## ilf2 Interleukin enhancer-binding factor 2 homolog, Danio rerio [Q6NZ06]

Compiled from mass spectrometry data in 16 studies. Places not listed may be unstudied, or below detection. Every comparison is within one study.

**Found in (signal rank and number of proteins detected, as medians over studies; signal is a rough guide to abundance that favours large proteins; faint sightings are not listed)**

* PAC2 cells [no. 320 of 6400 (1 study)]
* brain [no. 180 of 800 (1 study)]
* testis [no. 230 of 1100 (1 study)]
* gastrointestinal tract [no. 300 of 1700 (1 study)]
* larva [no. 310 of 1300 (3 studies, 240 to 520)]
* atrium [no. 880 of 5300 (1 study)]
* endothelial cells [no. 550 of 2000 (1 study)]
* eye [no. 670 of 2700 (1 study)]
* ventricle [no. 930 of 5000 (1 study)]
* larval trunk [no. 1100 of 5700 (1 study)]
* heart [no. 530 of 1200 (1 study)]
* embryo [no. 1200 of 5700 (2 studies, 320 to 2100)]
* sperm [no. 1400 of 4700 (1 study)]
* liver [no. 2100 of 5200 (1 study)]